# Proteus mirabilis glmM, Phosphoglucosamine mutase [B4F2B5]

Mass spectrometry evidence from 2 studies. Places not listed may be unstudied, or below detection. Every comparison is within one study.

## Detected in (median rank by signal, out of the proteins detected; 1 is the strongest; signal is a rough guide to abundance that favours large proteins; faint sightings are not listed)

biofilm (Proteus mirabilis with Escherichia coli): #360 of 5300 (1 study)
cultured cells: #210 of 1700 (1 study)
biofilm (Proteus mirabilis with Escherichia coli with Enterococcus faecalis): #410 of 5700 (1 study)
biofilm (Proteus mirabilis with Enterococcus faecalis): #410 of 5000 (1 study)